Fecal metabolites of male Swiss Webster mice colonized with a six-member defined gut bacterial community

Germ-free male Swiss Webster mice were colonized with a defined community of six human gut bacteria: Bacteroides thetaiotaomicron, Clostridium sporogenes, Edwardsiella tarda, Collinsella aerofaciens, Eubacterium rectale and Parabacteroides distasonis. Feces were collected four weeks later on standard chow. Metabolites were identified by matching retention time and mass against a library of authentic standards built for gut-microbial chemistry.

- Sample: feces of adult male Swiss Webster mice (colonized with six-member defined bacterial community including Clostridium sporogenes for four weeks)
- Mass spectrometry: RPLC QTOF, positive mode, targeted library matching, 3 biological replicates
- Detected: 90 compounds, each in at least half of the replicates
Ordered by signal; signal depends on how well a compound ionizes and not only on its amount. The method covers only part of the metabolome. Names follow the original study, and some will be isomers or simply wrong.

Phenylalanine; Glutamic acid or N-Methyl-aspartic acid; Creatinine; Allo-isoleucine or Isoleucine; Tyrosine; Methionine; Creatine; Arginine; Tryptophan; Glutamine; Nicotinic acid or Picolinic acid; Methylnicotinic acid; Aspartic acid; O-Acetylserine; 1-Aminocyclopropane-1-carboxylic acid; Cadaverine; Glycerophosphocholine; Citrulline; Pyroglutamic acid; Alanine or Beta-Alanine or Sarcosine; Serine; Lysine; Betaine; 4-Hydroxyproline or 5-Aminolevulinic acid.
Inosine; Nicotinamide; 5'-Methylthioadenosine; Pantothenic acid; Histidine; Carnitine; Sphinganine; Deoxycarnitine; Guanosine; Allantoin; N-Acetylmethionine; Urocanic acid; N-Acetylputrescine; N6,N6,N6-Trimethyllysine; Uracil; N-Acetylglutamic acid; Taurine; N-Acetylasparagine; Cytidine; Cinnamoylglycine; Kynurenic acid; Pyridoxamine; Amino(4-hydroxycyclohexyl)acetic acid; Hexosamine.
Galactitol or Mannitol; 1-Methylnicotinamide; Ferulic acid; Deoxycytidine; Homocitrulline; 4-Guanidinobutanoic acid; Uridine; Adenosine; Trigonelline; Dihydrouracil; 3-Hydroxy-2-methyl-4-pyrone; Syringic acid; Pyridoxine; Palmitic acid; Indolepropionic acid; 5-Hydroxytryptophan; 1-Methyladenosine; 4-Pyridoxic acid; 3-Methyladenine; Hexose; Xanthurenic acid; Rhamnose or Fucose; Methyl indole-3-acetate; 1,5,6,7-Tetrahydro-4H-indol-4-one.
Thymine; Thymidine; 3-Hydroxypropionic acid; Azelaic acid; Adenine; Gluconolactone or Gulonic acid gamma-lactone; Acetylcarnitine; Isovalerylglycine; Propyl gallate; 4-Hydroxyphenylacetic acid; p-Coumaric acid; Tyramine; Fumaric acid; Pentadecanoic acid; Hydroxyphenyllactic acid; Gallic acid; MG 14:0; Citric acid.

Free amino acids and creatinine sit at the top, as expected for mouse feces. Microbial products such as cadaverine, indolepropionic acid and N-acetylputrescine also appear. Ion intensities depend on how well each compound ionizes, so ranks between different compounds are only approximate.